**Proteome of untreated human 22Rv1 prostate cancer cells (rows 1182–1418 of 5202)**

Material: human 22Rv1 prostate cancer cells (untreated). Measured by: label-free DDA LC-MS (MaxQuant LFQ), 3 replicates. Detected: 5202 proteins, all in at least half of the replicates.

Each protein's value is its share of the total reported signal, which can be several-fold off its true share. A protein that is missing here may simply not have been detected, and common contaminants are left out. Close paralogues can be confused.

| Gene | Protein name | Amount (%) |
| --- | --- | --- |
| NUP153 | Nuclear pore complex protein Nup153 | 0.012 |
| CLTA | Clathrin light chain A | 0.012 |
| MYEF2 | Myelin expression factor 2 | 0.012 |
| UBE2K | Ubiquitin-conjugating enzyme E2 K | 0.012 |
| PDCD4 | Programmed cell death protein 4 | 0.012 |
| BROX | BRO1 domain-containing protein BROX | 0.012 |
| PUS7 | Pseudouridylate synthase 7 homolog | 0.012 |
| SEC16A | Protein transport protein Sec16A | 0.012 |
| FTH1 | Ferritin heavy chain | 0.012 |
| MTREX | Exosome RNA helicase MTR4 | 0.012 |
| DNPH1 | 5-hydroxymethyl-dUMP N-hydrolase | 0.012 |
| CAPNS1 | Calpain small subunit 1 | 0.012 |
| MAT2B | Methionine adenosyltransferase 2 subunit beta | 0.012 |
| NCKAP1 | Nck-associated protein 1 | 0.012 |
| NUP133 | Nuclear pore complex protein Nup133 | 0.012 |
| SLC7A5 | Large neutral amino acids transporter small subunit 1 | 0.012 |
| KLC2 | Kinesin light chain 2 | 0.012 |
| HMGN5 | High mobility group nucleosome-binding domain-containing protein 5 | 0.012 |
| SDSL | Serine dehydratase-like | 0.012 |
| CUL2 | Cullin-2 | 0.012 |
| PTBP3 | Polypyrimidine tract-binding protein 3 | 0.012 |
| PDE12 | 2',5'-phosphodiesterase 12 | 0.012 |
| SART1 | U4/U6.U5 tri-snRNP-associated protein 1 | 0.012 |
| CIAPIN1 | Anamorsin | 0.012 |
| ADSL | Adenylosuccinate lyase | 0.012 |
| PSMD4 | 26S proteasome non-ATPase regulatory subunit 4 | 0.012 |
| UBA3 | NEDD8-activating enzyme E1 catalytic subunit | 0.012 |
| UBXN7 | UBX domain-containing protein 7 | 0.012 |
| SHTN1 | Shootin-1 | 0.012 |
| DDX18 | ATP-dependent RNA helicase DDX18 | 0.012 |
| SAMM50 | Sorting and assembly machinery component 50 homolog | 0.012 |
| LSM4 | U6 snRNA-associated Sm-like protein LSm4 | 0.012 |
| SMARCAD1 | SWI/SNF-related matrix-associated actin-dependent regulator of chromatin subfamily A containing DEAD/H box 1 | 0.012 |
| TMT1A | Thiol S-methyltransferase TMT1A | 0.012 |
| CUL5 | Cullin-5 | 0.012 |
| LYPLA1 | Acyl-protein thioesterase 1 | 0.012 |
| LAMTOR1 | Ragulator complex protein LAMTOR1 | 0.012 |
| CLPB | Mitochondrial disaggregase | 0.012 |
| SMARCE1 | SWI/SNF-related matrix-associated actin-dependent regulator of chromatin subfamily E member 1 | 0.012 |
| PRPF31 | U4/U6 small nuclear ribonucleoprotein Prp31 | 0.011 |
| CPOX | Oxygen-dependent coproporphyrinogen-III oxidase, mitochondrial | 0.011 |
| PSMD14 | 26S proteasome non-ATPase regulatory subunit 14 | 0.011 |
| DBT | Lipoamide acyltransferase component of branched-chain alpha-keto acid dehydrogenase complex, mitochondrial | 0.011 |
| SEC23A | Protein transport protein Sec23A | 0.011 |
| MRPL9 | Large ribosomal subunit protein bL9m | 0.011 |
| CAST | Calpastatin | 0.011 |
| ARPC5 | Actin-related protein 2/3 complex subunit 5 | 0.011 |
| TBL1XR1 | F-box-like/WD repeat-containing protein TBL1XR1 | 0.011 |
| CLPP | ATP-dependent Clp protease proteolytic subunit, mitochondrial | 0.011 |
| NCBP1 | Nuclear cap-binding protein subunit 1 | 0.011 |
| CD9 | CD9 antigen | 0.011 |
| SYMPK | Symplekin | 0.011 |
| ISYNA1 | Inositol-3-phosphate synthase 1 | 0.011 |
| TPD52L2 | Tumor protein D54 | 0.011 |
| VPS4B | Vacuolar protein sorting-associated protein 4B | 0.011 |
| MACROH2A2 | Core histone macro-H2A.2 | 0.011 |
| SSR1 | Translocon-associated protein subunit alpha | 0.011 |
| SF3A2 | Splicing factor 3A subunit 2 | 0.011 |
| PTPN11 | Tyrosine-protein phosphatase non-receptor type 11 | 0.011 |
| ATP6V1C1 | V-type proton ATPase subunit C 1 | 0.011 |
| ZBTB10 | Zinc finger and BTB domain-containing protein 10 | 0.011 |
| PTPA | Serine/threonine-protein phosphatase 2A activator | 0.011 |
| NANS | N-acetylneuraminate-9-phosphate synthase | 0.011 |
| NUP98 | Nuclear pore complex protein Nup98-Nup96 | 0.011 |
| LUC7L3 | Luc7-like protein 3 | 0.011 |
| NDUFA5 | NADH dehydrogenase [ubiquinone] 1 alpha subcomplex subunit 5 | 0.011 |
| ATP6V1E1 | V-type proton ATPase subunit E 1 | 0.011 |
| ARL1 | ADP-ribosylation factor-like protein 1 | 0.011 |
| ACSM3 | Acyl-coenzyme A synthetase ACSM3, mitochondrial | 0.011 |
| PRXL2A | Peroxiredoxin-like 2A | 0.011 |
| ATP6V1H | V-type proton ATPase subunit H | 0.011 |
| EHD1 | EH domain-containing protein 1 | 0.011 |
| PSMB6 | Proteasome subunit beta type-6 | 0.011 |
| STAT1 | Signal transducer and activator of transcription 1-alpha/beta | 0.011 |
| VPS29 | Vacuolar protein sorting-associated protein 29 | 0.011 |
| HAT1 | Histone acetyltransferase type B catalytic subunit | 0.011 |
| CLIC4 | Chloride intracellular channel protein 4 | 0.011 |
| TMX1 | Thioredoxin-related transmembrane protein 1 | 0.011 |
| PRPF4 | U4/U6 small nuclear ribonucleoprotein Prp4 | 0.011 |
| MB | Myoglobin | 0.011 |
| ACBD3 | Golgi resident protein GCP60 | 0.011 |
| SAMHD1 | Deoxynucleoside triphosphate triphosphohydrolase SAMHD1 | 0.011 |
| ZW10 | Centromere/kinetochore protein zw10 homolog | 0.011 |
| ACOT7 | Cytosolic acyl coenzyme A thioester hydrolase | 0.011 |
| TPM1 | Tropomyosin alpha-1 chain | 0.011 |
| AP2A2 | AP-2 complex subunit alpha-2 | 0.011 |
| ATP6V0A1 | V-type proton ATPase 116 kDa subunit a 1 | 0.011 |
| CTAG1A | Cancer/testis antigen 1 | 0.011 |
| SRP54 | Signal recognition particle subunit SRP54 | 0.011 |
| DYNLL2 | Dynein light chain 2, cytoplasmic | 0.011 |
| S100A11 | Protein S100-A11 | 0.011 |
| MON2 | Protein MON2 homolog | 0.011 |
| SCCPDH | Saccharopine dehydrogenase-like oxidoreductase | 0.011 |
| CRELD2 | Protein disulfide isomerase CRELD2 | 0.011 |
| COA3 | Cytochrome c oxidase assembly factor 3 homolog, mitochondrial | 0.011 |
| SUOX | Sulfite oxidase, mitochondrial | 0.011 |
| RAB5B | Ras-related protein Rab-5B | 0.011 |
| CISD1 | CDGSH iron-sulfur domain-containing protein 1 | 0.011 |
| UFC1 | Ubiquitin-fold modifier-conjugating enzyme 1 | 0.011 |
| P4HA1 | Prolyl 4-hydroxylase subunit alpha-1 | 0.011 |
| SMU1 | WD40 repeat-containing protein SMU1 | 0.011 |
| COPS3 | COP9 signalosome complex subunit 3 | 0.011 |
| EIF4E | Eukaryotic translation initiation factor 4E | 0.011 |
| RCN1 | Reticulocalbin-1 | 0.011 |
| FXR2 | RNA-binding protein FXR2 | 0.011 |
| GYS1 | Glycogen [starch] synthase, muscle | 0.011 |
| SLC25A22 | Mitochondrial glutamate carrier 1 | 0.011 |
| TBCB | Tubulin-folding cofactor B | 0.011 |
| NFIX | Nuclear factor 1 X-type | 0.011 |
| COG1 | Conserved oligomeric Golgi complex subunit 1 | 0.011 |
| DBNL | Drebrin-like protein | 0.011 |
| HMGCL | Hydroxymethylglutaryl-CoA lyase, mitochondrial | 0.011 |
| CYB5B | Cytochrome b5 type B | 0.01 |
| PEA15 | Astrocytic phosphoprotein PEA-15 | 0.01 |
| ATXN10 | Ataxin-10 | 0.01 |
| LIG3 | DNA ligase 3 | 0.01 |
| COQ8A | Atypical kinase COQ8A, mitochondrial | 0.01 |
| RFC5 | Replication factor C subunit 5 | 0.01 |
| SCAMP3 | Secretory carrier-associated membrane protein 3 | 0.01 |
| UNC45A | Protein unc-45 homolog A | 0.01 |
| ALDH5A1 | Succinate-semialdehyde dehydrogenase, mitochondrial | 0.01 |
| PELP1 | Proline-, glutamic acid- and leucine-rich protein 1 | 0.01 |
| MTAP | S-methyl-5'-thioadenosine phosphorylase | 0.01 |
| CLPX | ATP-dependent clpX-like chaperone, mitochondrial | 0.01 |
| ADI1 | Acireductone dioxygenase | 0.01 |
| PSPH | Phosphoserine phosphatase | 0.01 |
| AP1M2 | AP-1 complex subunit mu-2 | 0.01 |
| POLR2A | DNA-directed RNA polymerase II subunit RPB1 | 0.01 |
| SEPTIN9 | Septin-9 | 0.01 |
| ATP1B3 | Sodium/potassium-transporting ATPase subunit beta-3 | 0.01 |
| PTPN23 | Tyrosine-protein phosphatase non-receptor type 23 | 0.01 |
| MRPL1 | Large ribosomal subunit protein uL1m | 0.01 |
| COPS6 | COP9 signalosome complex subunit 6 | 0.01 |
| FAM50A | Protein FAM50A | 0.01 |
| ATP2B1 | Plasma membrane calcium-transporting ATPase 1 | 0.01 |
| PFDN6 | Prefoldin subunit 6 | 0.01 |
| JPT1 | Jupiter microtubule associated homolog 1 | 0.01 |
| PGM3 | Phosphoacetylglucosamine mutase | 0.01 |
| TRUB1 | Pseudouridylate synthase TRUB1 | 0.01 |
| SKP1 | S-phase kinase-associated protein 1 | 0.01 |
| HDGFL2 | Hepatoma-derived growth factor-related protein 2 | 0.01 |
| DAP3 | Small ribosomal subunit protein mS29 | 0.01 |
| SHMT1 | Serine hydroxymethyltransferase, cytosolic | 0.01 |
| CYB5A | Cytochrome b5 | 0.01 |
| PGRMC2 | Membrane-associated progesterone receptor component 2 | 0.01 |
| GLS | Glutaminase kidney isoform, mitochondrial | 0.01 |
| IQSEC2 | IQ motif and SEC7 domain-containing protein 2 | 0.01 |
| TUBG1/TUBG2 | Tubulin gamma-1 chain | 0.01 |
| PREP | Prolyl endopeptidase | 0.01 |
| KGD4 | Alpha-ketoglutarate dehydrogenase component 4 | 0.01 |
| YARS2 | Tyrosine--tRNA ligase, mitochondrial | 0.01 |
| PITPNB | Phosphatidylinositol transfer protein beta isoform | 0.01 |
| MRPL4 | Large ribosomal subunit protein uL4m | 0.01 |
| BAG1 | BAG family molecular chaperone regulator 1 | 0.01 |
| PSMD5 | 26S proteasome non-ATPase regulatory subunit 5 | 0.0099 |
| NCLN | BOS complex subunit NCLN | 0.0099 |
| GNAS | Guanine nucleotide-binding protein G(s) subunit alpha isoforms XLas | 0.0099 |
| GFUS | GDP-L-fucose synthase | 0.0099 |
| TSN | Translin | 0.0099 |
| YLPM1 | YLP motif-containing protein 1 | 0.0099 |
| NCSTN | Nicastrin | 0.0099 |
| DNMT1 | DNA (cytosine-5)-methyltransferase 1 | 0.0099 |
| TIA1 | Cytotoxic granule associated RNA binding protein TIA1 | 0.0099 |
| PLPBP | Pyridoxal phosphate homeostasis protein | 0.0099 |
| NUP50 | Nuclear pore complex protein Nup50 | 0.0099 |
| DBI | Acyl-CoA-binding protein | 0.0099 |
| PTGR1 | Prostaglandin reductase 1 | 0.0098 |
| SEC63 | Translocation protein SEC63 homolog | 0.0098 |
| CYRIB | CYFIP-related Rac1 interactor B | 0.0098 |
| NAPRT | Nicotinate phosphoribosyltransferase | 0.0098 |
| AP3B1 | AP-3 complex subunit beta-1 | 0.0098 |
| SNRPF | Small nuclear ribonucleoprotein F | 0.0098 |
| DCPS | m7GpppX diphosphatase | 0.0098 |
| YES1 | Tyrosine-protein kinase Yes | 0.0098 |
| NCAPD2 | Condensin complex subunit 1 | 0.0097 |
| IMPA1 | Inositol monophosphatase 1 | 0.0097 |
| EEF1E1 | Eukaryotic translation elongation factor 1 epsilon-1 | 0.0097 |
| SMARCA4 | SWI/SNF-related matrix-associated actin-dependent regulator of chromatin subfamily A member 4 | 0.0097 |
| TMEM33 | Transmembrane protein 33 | 0.0097 |
| CISD2 | CDGSH iron-sulfur domain-containing protein 2 | 0.0097 |
| PAFAH1B2 | Platelet-activating factor acetylhydrolase IB subunit alpha2 | 0.0097 |
| NPLOC4 | Nuclear protein localization protein 4 homolog | 0.0097 |
| CCDC124 | Coiled-coil domain-containing protein 124 | 0.0097 |
| MRI1 | Methylthioribose-1-phosphate isomerase | 0.0097 |
| ARPC3 | Actin-related protein 2/3 complex subunit 3 | 0.0097 |
| DDX54 | ATP-dependent RNA helicase DDX54 | 0.0096 |
| PPAT | Amidophosphoribosyltransferase | 0.0096 |
| DNAJC8 | DnaJ homolog subfamily C member 8 | 0.0096 |
| ATP13A1 | Endoplasmic reticulum transmembrane helix translocase | 0.0096 |
| TRMT10C | tRNA methyltransferase 10 homolog C | 0.0096 |
| EPHX2 | Bifunctional epoxide hydrolase 2 | 0.0096 |
| CENPV | Centromere protein V | 0.0096 |
| CORO1C | Coronin-1C | 0.0095 |
| PDE4DIP | Myomegalin | 0.0095 |
| SRPRA | Signal recognition particle receptor subunit alpha | 0.0095 |
| WDR36 | WD repeat-containing protein 36 | 0.0095 |
| SUMF2 | Inactive C-alpha-formylglycine-generating enzyme 2 | 0.0095 |
| FAH | Fumarylacetoacetase | 0.0095 |
| EBP | 3-beta-hydroxysteroid-Delta(8),Delta(7)-isomerase | 0.0095 |
| THYN1 | Thymocyte nuclear protein 1 | 0.0095 |
| BTF3L4 | Transcription factor BTF3 homolog 4 | 0.0095 |
| NDUFB4 | NADH dehydrogenase [ubiquinone] 1 beta subcomplex subunit 4 | 0.0095 |
| DDAH2 | Putative hydrolase DDAH2 | 0.0095 |
| CRKL | Crk-like protein | 0.0094 |
| WRNIP1 | ATPase WRNIP1 | 0.0094 |
| COX6A1 | Cytochrome c oxidase subunit 6A1, mitochondrial | 0.0094 |
| CNN3 | Calponin-3 | 0.0094 |
| PITPNA | Phosphatidylinositol transfer protein alpha isoform | 0.0094 |
| CPT1A | Carnitine O-palmitoyltransferase 1, liver isoform | 0.0094 |
| PABPN1 | Polyadenylate-binding protein 2 | 0.0093 |
| ELOB | Elongin-B | 0.0093 |
| PON2 | Serum paraoxonase/arylesterase 2 | 0.0093 |
| SRP9 | Signal recognition particle 9 kDa protein | 0.0093 |
| KPNA6 | Importin subunit alpha-7 | 0.0093 |
| PITRM1 | Presequence protease, mitochondrial | 0.0093 |
| PNPO | Pyridoxine-5'-phosphate oxidase | 0.0093 |
| SLC25A4 | ADP/ATP translocase 1 | 0.0093 |
| NDUFA12 | NADH dehydrogenase [ubiquinone] 1 alpha subcomplex subunit 12 | 0.0093 |
| TBCD | Tubulin-specific chaperone D | 0.0093 |
| MESD | LRP chaperone MESD | 0.0092 |
| CHERP | Calcium homeostasis endoplasmic reticulum protein | 0.0092 |
| POLR2H | DNA-directed RNA polymerases I, II, and III subunit RPABC3 | 0.0092 |
| COASY | Bifunctional coenzyme A synthase | 0.0092 |
| SNX6 | Sorting nexin-6 | 0.0092 |
| MCMBP | Mini-chromosome maintenance complex-binding protein | 0.0092 |
| ACTR1A | Alpha-centractin | 0.0092 |
| MRPS22 | Small ribosomal subunit protein mS22 | 0.0092 |
| MYO1D | Unconventional myosin-Id | 0.0092 |
| FKBP1A | Peptidyl-prolyl cis-trans isomerase FKBP1A | 0.0092 |
| DYNC1I2 | Cytoplasmic dynein 1 intermediate chain 2 | 0.0092 |
| RRP1B | Ribosomal RNA processing protein 1 homolog B | 0.0092 |
| MYDGF | Myeloid-derived growth factor | 0.0092 |
| EMSY | BRCA2-interacting transcriptional repressor EMSY | 0.0091 |
| CBS | Cystathionine beta-synthase | 0.0091 |
| PRPSAP2 | Phosphoribosyl pyrophosphate synthase-associated protein 2 | 0.0091 |
| RFC2 | Replication factor C subunit 2 | 0.0091 |
| SRSF11 | Serine/arginine-rich splicing factor 11 | 0.0091 |